Title: Proximity labelling of N-terminally miniTurbo-tagged SMPD4 versus nuclear-targeted miniTurbo in human HEK293T cells

SMPD4, a neutral sphingomyelinase of the endoplasmic reticulum and nuclear envelope, is mutated in a form of congenital microcephaly. HEK293T cells transiently expressed SMPD4 with the biotin ligase miniTurbo fused to its N-terminus. After a brief biotin pulse, biotinylated neighbours were isolated with streptavidin beads. These pull-downs are compared with those from cells expressing a nuclear-targeted miniTurbo.

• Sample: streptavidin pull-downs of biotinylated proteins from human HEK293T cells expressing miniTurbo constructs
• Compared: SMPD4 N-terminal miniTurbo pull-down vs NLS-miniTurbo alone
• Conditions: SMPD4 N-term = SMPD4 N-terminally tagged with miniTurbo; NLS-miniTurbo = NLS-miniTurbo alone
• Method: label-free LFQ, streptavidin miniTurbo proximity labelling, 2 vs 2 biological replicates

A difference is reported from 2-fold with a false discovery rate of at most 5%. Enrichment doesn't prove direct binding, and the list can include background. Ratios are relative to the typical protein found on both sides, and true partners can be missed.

Of 1174 proteins compared, 1 was enriched.

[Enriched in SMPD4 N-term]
• SMPD4	210×, 2/2 agree

The bait stands out strongly, as expected from self-biotinylation of the overexpressed fusion. This fits the study's finding that the N-terminal fusion gives weaker enrichment of partners than the C-terminal one.